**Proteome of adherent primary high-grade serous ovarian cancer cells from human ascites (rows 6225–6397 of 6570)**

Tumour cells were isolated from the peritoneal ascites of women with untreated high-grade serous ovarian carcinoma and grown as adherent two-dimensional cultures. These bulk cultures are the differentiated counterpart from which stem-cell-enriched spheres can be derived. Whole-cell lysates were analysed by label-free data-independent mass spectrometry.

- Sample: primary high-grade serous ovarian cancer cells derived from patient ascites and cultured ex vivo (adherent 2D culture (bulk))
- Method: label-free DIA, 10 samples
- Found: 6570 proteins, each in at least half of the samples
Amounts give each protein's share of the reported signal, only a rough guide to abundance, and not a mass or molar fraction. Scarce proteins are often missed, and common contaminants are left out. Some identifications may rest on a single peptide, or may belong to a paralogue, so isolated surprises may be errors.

| Rank | Gene | Description | Amount (ppm) | Seen in |
| --- | --- | --- | --- | --- |
| 6225 | ZYG11B | Protein zyg-11 homolog B | 5.3 | 10/10 |
| 6226 | PSMG4 | Proteasome assembly chaperone 4 | 5.3 | 10/10 |
| 6227 | CLN8 | Protein CLN8 | 5.3 | 6/10 |
| 6228 | TRPV2 | Transient receptor potential cation channel subfamily V member 2 | 5.3 | 10/10 |
| 6229 | GNG11 | Guanine nucleotide-binding protein G(I)/G(S)/G(O) subunit gamma-11 | 5.2 | 8/10 |
| 6230 | UTY/KDM6A | Histone demethylase UTY | 5.2 | 6/10 |
| 6231 | PTP4A1 | Protein tyrosine phosphatase type IVA 1 | 5.2 | 10/10 |
| 6232 | SNX30 | Sorting nexin-30 | 5.2 | 10/10 |
| 6233 | RXRB | Retinoic acid receptor RXR-beta | 5.2 | 10/10 |
| 6234 | SLC7A11 | Cystine/glutamate transporter | 5.2 | 5/10 |
| 6235 | UHRF1 | E3 ubiquitin-protein ligase UHRF1 | 5.2 | 5/10 |
| 6236 | REEP4 | Receptor expression-enhancing protein 4 | 5.2 | 7/10 |
| 6237 | SLC41A3 | Solute carrier family 41 member 3 | 5.2 | 10/10 |
| 6238 | MLX | Max-like protein X | 5.2 | 10/10 |
| 6239 | CENPC | Centromere protein C | 5.1 | 10/10 |
| 6240 | ANGPTL2 | Angiopoietin-related protein 2 | 5.1 | 10/10 |
| 6241 | ZWILCH | Protein zwilch homolog | 5.1 | 8/10 |
| 6242 | PLXNA2 | Plexin-A2 | 5.1 | 10/10 |
| 6243 | NVL | Nuclear valosin-containing protein-like | 5.1 | 10/10 |
| 6244 | CDC42EP3 | Cdc42 effector protein 3 | 5.1 | 10/10 |
| 6245 | ANGPTL4 | Angiopoietin-related protein 4 | 5.1 | 5/10 |
| 6246 | CENPB | Major centromere autoantigen B | 5.1 | 6/10 |
| 6247 | USP18 | Ubl carboxyl-terminal hydrolase 18 | 5 | 6/10 |
| 6248 | YEATS2 | YEATS domain-containing protein 2 | 5 | 9/10 |
| 6249 | TERF2 | Telomeric repeat-binding factor 2 | 5 | 10/10 |
| 6250 | KCTD16 | BTB/POZ domain-containing protein KCTD16 | 5 | 8/10 |
| 6251 | OSBPL1A | Oxysterol-binding protein-related protein 1 | 5 | 10/10 |
| 6252 | CERS6 | Ceramide synthase 6 | 5 | 10/10 |
| 6253 | APAF1 | Apoptotic protease-activating factor 1 | 5 | 9/10 |
| 6254 | TMEM65 | Transmembrane protein 65 | 5 | 7/10 |
| 6255 | CNNM4 | Metal transporter CNNM4 | 5 | 7/10 |
| 6256 | NSMCE4A | Non-structural maintenance of chromosomes element 4 homolog A | 5 | 5/10 |
| 6257 | DSE | Dermatan-sulfate epimerase | 5 | 10/10 |
| 6258 | NECTIN3 | Nectin-3 | 5 | 7/10 |
| 6259 | POLR3B | DNA-directed RNA polymerase III subunit RPC2 | 5 | 10/10 |
| 6260 | INTS4 | Integrator complex subunit 4 | 4.9 | 10/10 |
| 6261 | DMBT1 | Scavenger receptor cysteine-rich domain-containing protein DMBT1 | 4.9 | 9/10 |
| 6262 | FIG4 | Polyphosphoinositide phosphatase | 4.9 | 10/10 |
| 6263 | FIBP | Acidic fibroblast growth factor intracellular-binding protein | 4.9 | 9/10 |
| 6264 | DTNA | Dystrobrevin alpha | 4.9 | 10/10 |
| 6265 | CTSO | Cathepsin O | 4.9 | 10/10 |
| 6266 | PHACTR4 | Phosphatase and actin regulator 4 | 4.9 | 9/10 |
| 6267 | PRICKLE2 | Prickle-like protein 2 | 4.9 | 10/10 |
| 6268 | KNTC1 | Kinetochore-associated protein 1 | 4.9 | 8/10 |
| 6269 | MSRB3 | Methionine-R-sulfoxide reductase B3 | 4.9 | 10/10 |
| 6270 | ABCC8 | ATP-binding cassette sub-family C member 8 | 4.8 | 8/10 |
| 6271 | SGF29 | SAGA-associated factor 29 | 4.8 | 10/10 |
| 6272 | EPS8L1 | Epidermal growth factor receptor kinase substrate 8-like protein 1 | 4.8 | 6/10 |
| 6273 | PLCB4 | 1-phosphatidylinositol 4,5-bisphosphate phosphodiesterase beta-4 | 4.8 | 8/10 |
| 6274 | TAF8 | Transcription initiation factor TFIID subunit 8 | 4.8 | 9/10 |
| 6275 | UBE2L5 | Ubiquitin-conjugating enzyme E2 L5 | 4.8 | 9/10 |
| 6276 | ATG4A | Cysteine protease ATG4A | 4.8 | 7/10 |
| 6277 | CTAGE1 | cTAGE family member 2 | 4.8 | 9/10 |
| 6278 | SP1 | Transcription factor Sp1 | 4.8 | 5/10 |
| 6279 | PEDS1 | Plasmanylethanolamine desaturase 1 | 4.8 | 5/10 |
| 6280 | ECM1 | Extracellular matrix protein 1 | 4.8 | 9/10 |
| 6281 | APBB2 | Amyloid beta precursor protein binding family B member 2 | 4.8 | 10/10 |
| 6282 | PIP5K1C | Phosphatidylinositol 4-phosphate 5-kinase type-1 gamma | 4.7 | 10/10 |
| 6283 | PCOLCE | Procollagen C-endopeptidase enhancer 1 | 4.7 | 5/10 |
| 6284 | ANAPC2 | Anaphase-promoting complex subunit 2 | 4.7 | 10/10 |
| 6285 | STEEP1 | STING ER exit protein | 4.7 | 7/10 |
| 6286 | CCDC28A | Coiled-coil domain-containing protein 28A | 4.7 | 10/10 |
| 6287 | LAMC2 | Laminin subunit gamma-2 | 4.7 | 10/10 |
| 6288 | TERF2IP | Telomeric repeat-binding factor 2-interacting protein 1 | 4.6 | 10/10 |
| 6289 | ZNF292 | Zinc finger protein 292 | 4.6 | 9/10 |
| 6290 | TMEM126B | Complex I assembly factor TMEM126B, mitochondrial | 4.6 | 8/10 |
| 6291 | HMGN2 | Non-histone chromosomal protein HMG-17 | 4.6 | 9/10 |
| 6292 | STC2 | Stanniocalcin-2 | 4.5 | 10/10 |
| 6293 | KIF11 | Kinesin-like protein KIF11 | 4.5 | 6/10 |
| 6294 | SMG6 | Telomerase-binding protein EST1A | 4.5 | 10/10 |
| 6295 | SNUPN | Snurportin-1 | 4.5 | 9/10 |
| 6296 | LZTS2 | Leucine zipper putative tumor suppressor 2 | 4.5 | 10/10 |
| 6297 | SESN2 | Sestrin-2 | 4.5 | 10/10 |
| 6298 | SLC25A42 | Mitochondrial coenzyme A transporter SLC25A42 | 4.5 | 9/10 |
| 6299 | NACAD | NAC-alpha domain-containing protein 1 | 4.5 | 10/10 |
| 6300 | NCOA6 | Nuclear receptor coactivator 6 | 4.5 | 10/10 |
| 6301 | HERC6 | Probable E3 ubiquitin-protein ligase HERC6 | 4.5 | 5/10 |
| 6302 | TRAF5 | TNF receptor-associated factor 5 | 4.5 | 9/10 |
| 6303 | SNAP25 | Synaptosomal-associated protein 25 | 4.5 | 9/10 |
| 6304 | PLEKHF1 | Pleckstrin homology domain-containing family F member 1 | 4.5 | 7/10 |
| 6305 | RNF114 | E3 ubiquitin-protein ligase RNF114 | 4.5 | 9/10 |
| 6306 | RB1CC1 | RB1-inducible coiled-coil protein 1 | 4.5 | 10/10 |
| 6307 | EYA3 | Protein phosphatase EYA3 | 4.5 | 10/10 |
| 6308 | IFI27 | Interferon alpha-inducible protein 27, mitochondrial | 4.4 | 10/10 |
| 6309 | TRPS1 | Zinc finger transcription factor Trps1 | 4.4 | 10/10 |
| 6310 | ETFRF1 | Electron transfer flavoprotein regulatory factor 1 | 4.4 | 8/10 |
| 6311 | NUDT1 | Oxidized purine nucleoside triphosphate hydrolase | 4.4 | 10/10 |
| 6312 | SSBP2/SSBP3 | Single-stranded DNA-binding protein 2 | 4.4 | 9/10 |
| 6313 | FAM210B | Protein FAM210B, mitochondrial | 4.4 | 10/10 |
| 6314 | MPP2 | MAGUK p55 subfamily member 2 | 4.4 | 6/10 |
| 6315 | CHST10 | Carbohydrate sulfotransferase 10 | 4.4 | 10/10 |
| 6316 | MYO19 | Unconventional myosin-XIX | 4.3 | 7/10 |
| 6317 | SHB | SH2 domain-containing adapter protein B | 4.3 | 10/10 |
| 6318 | OLR1 | Oxidized low-density lipoprotein receptor 1 | 4.3 | 8/10 |
| 6319 | RYBP | RING1 and YY1-binding protein | 4.3 | 10/10 |
| 6320 | MBD4 | Methyl-CpG-binding domain protein 4 | 4.3 | 8/10 |
| 6321 | MEIS2 | Homeobox protein Meis2 | 4.3 | 10/10 |
| 6322 | CCNK | Cyclin-K | 4.3 | 10/10 |
| 6323 | LYSMD1 | LysM and putative peptidoglycan-binding domain-containing protein 1 | 4.3 | 6/10 |
| 6324 | USP32 | Ubiquitin carboxyl-terminal hydrolase 32 | 4.2 | 10/10 |
| 6325 | GRB7 | Growth factor receptor-bound protein 7 | 4.2 | 6/10 |
| 6326 | PHF21A | PHD finger protein 21A | 4.2 | 10/10 |
| 6327 | HSD17B7 | 3-keto-steroid reductase/17-beta-hydroxysteroid dehydrogenase 7 | 4.2 | 10/10 |
| 6328 | KLF2 | Krueppel-like factor 2 | 4.2 | 10/10 |
| 6329 | EHBP1 | EH domain-binding protein 1 | 4.2 | 10/10 |
| 6330 | ANXA9 | Annexin A9 | 4.2 | 7/10 |
| 6331 | DSCC1 | Sister chromatid cohesion protein DCC1 | 4.2 | 8/10 |
| 6332 | TPK1 | Thiamine pyrophosphokinase 1 | 4.1 | 8/10 |
| 6333 | TLK1 | Serine/threonine-protein kinase tousled-like 1 | 4.1 | 5/10 |
| 6334 | TYW1 | S-adenosyl-L-methionine-dependent tRNA 4-demethylwyosine synthase TYW1 | 4.1 | 10/10 |
| 6335 | UNC93B1 | Protein unc-93 homolog B1 | 4.1 | 10/10 |
| 6336 | NTNG1 | Netrin-G1 | 4.1 | 9/10 |
| 6337 | AGTPBP1 | Cytosolic carboxypeptidase 1 | 4.1 | 9/10 |
| 6338 | SPATA18 | Mitochondria-eating protein | 4 | 6/10 |
| 6339 | COPS9 | COP9 signalosome complex subunit 9 | 4 | 10/10 |
| 6340 | MINDY4 | Probable ubiquitin carboxyl-terminal hydrolase MINDY-4 | 4 | 10/10 |
| 6341 | TBC1D22B | TBC1 domain family member 22B | 4 | 9/10 |
| 6342 | EMB | Embigin | 4 | 8/10 |
| 6343 | DNMT3A | DNA (cytosine-5)-methyltransferase 3A | 4 | 8/10 |
| 6344 | PRKCB | Protein kinase C beta type | 4 | 5/10 |
| 6345 | FAM53C | Protein FAM53C | 4 | 10/10 |
| 6346 | SFT2D2 | Vesicle transport protein SFT2B | 4 | 9/10 |
| 6347 | ASB6 | Ankyrin repeat and SOCS box protein 6 | 4 | 10/10 |
| 6348 | SAMD4A | Protein Smaug homolog 1 | 3.9 | 10/10 |
| 6349 | NABP2 | SOSS complex subunit B1 | 3.9 | 7/10 |
| 6350 | FBXO44 | F-box only protein 44 | 3.9 | 7/10 |
| 6351 | PIGN | GPI ethanolamine phosphate transferase 1 | 3.9 | 10/10 |
| 6352 | SLC25A25 | Mitochondrial adenyl nucleotide antiporter SLC25A25 | 3.9 | 7/10 |
| 6353 | LAGE3 | EKC/KEOPS complex subunit LAGE3 | 3.9 | 10/10 |
| 6354 | EDRF1 | Erythroid differentiation-related factor 1 | 3.9 | 9/10 |
| 6355 | MICU3 | Calcium uptake protein 3, mitochondrial | 3.8 | 10/10 |
| 6356 | GFOD1 | Glucose-fructose oxidoreductase domain-containing protein 1 | 3.8 | 8/10 |
| 6357 | HIVEP2 | Transcription factor HIVEP2 | 3.8 | 9/10 |
| 6358 | RGS3 | Regulator of G-protein signaling 3 | 3.8 | 10/10 |
| 6359 | ARHGEF4 | Rho guanine nucleotide exchange factor 4 | 3.8 | 9/10 |
| 6360 | THEMIS2 | Protein THEMIS2 | 3.8 | 7/10 |
| 6361 | CYP3A7 | Cytochrome P450 3A7 | 3.7 | 5/10 |
| 6362 | TMEM9 | Proton-transporting V-type ATPase complex assembly regulator TMEM9 | 3.7 | 6/10 |
| 6363 | FSTL3 | Follistatin-related protein 3 | 3.6 | 9/10 |
| 6364 | RFC1 | Replication factor C subunit 1 | 3.6 | 10/10 |
| 6365 | DLG5 | Disks large homolog 5 | 3.6 | 10/10 |
| 6366 | ATR | Serine/threonine-protein kinase ATR | 3.6 | 10/10 |
| 6367 | MPP7 | MAGUK p55 subfamily member 7 | 3.6 | 9/10 |
| 6368 | HMGA2 | High mobility group protein HMGI-C | 3.6 | 10/10 |
| 6369 | APOD | Apolipoprotein D | 3.6 | 9/10 |
| 6370 | CSNK1G3 | Casein kinase I isoform gamma-3 | 3.6 | 10/10 |
| 6371 | TOR2A | Torsin-2A | 3.5 | 10/10 |
| 6372 | MED21 | Mediator of RNA polymerase II transcription subunit 21 | 3.5 | 10/10 |
| 6373 | C4A/C4B | Complement C4-A | 3.5 | 9/10 |
| 6374 | BRI3BP | BRI3-binding protein | 3.5 | 10/10 |
| 6375 | PHLDA1 | Pleckstrin homology-like domain family A member 1 | 3.5 | 9/10 |
| 6376 | RBM38 | RNA-binding protein 38 | 3.4 | 8/10 |
| 6377 | C1orf52 | UPF0690 protein C1orf52 | 3.4 | 10/10 |
| 6378 | AP4E1 | AP-4 complex subunit epsilon-1 | 3.4 | 5/10 |
| 6379 | CCDC149 | Coiled-coil domain-containing protein 149 | 3.4 | 9/10 |
| 6380 | STN1 | CST complex subunit STN1 | 3.4 | 6/10 |
| 6381 | HAUS3 | HAUS augmin-like complex subunit 3 | 3.4 | 6/10 |
| 6382 | KDM5B | Lysine-specific demethylase 5B | 3.4 | 5/10 |
| 6383 | ZFAND2B | AN1-type zinc finger protein 2B | 3.4 | 10/10 |
| 6384 | MAST2 | Microtubule-associated serine/threonine-protein kinase 2 | 3.3 | 10/10 |
| 6385 | PIAS3 | E3 SUMO-protein ligase PIAS3 | 3.3 | 7/10 |
| 6386 | TTI1 | TELO2-interacting protein 1 homolog | 3.3 | 10/10 |
| 6387 | THAP12 | 52 kDa repressor of the inhibitor of the protein kinase | 3.3 | 9/10 |
| 6388 | SUPT3H | Transcription initiation protein SPT3 homolog | 3.3 | 10/10 |
| 6389 | SZT2 | KICSTOR complex protein SZT2 | 3.3 | 9/10 |
| 6390 | NAA16 | N-alpha-acetyltransferase 16, NatA auxiliary subunit | 3.3 | 10/10 |
| 6391 | TRUB2 | Pseudouridylate synthase TRUB2, mitochondrial | 3.3 | 5/10 |
| 6392 | ZDHHC21 | Palmitoyltransferase ZDHHC21 | 3.3 | 10/10 |
| 6393 | WDR81 | WD repeat-containing protein 81 | 3.3 | 10/10 |
| 6394 | TRIM11 | E3 ubiquitin-protein ligase TRIM11 | 3.3 | 9/10 |
| 6395 | GBP4 | Guanylate-binding protein 4 | 3.3 | 5/10 |
| 6396 | TCF4/TCF12 | Transcription factor 4 | 3.2 | 6/10 |
| 6397 | SLC35B1 | Solute carrier family 35 member B1 | 3.2 | 8/10 |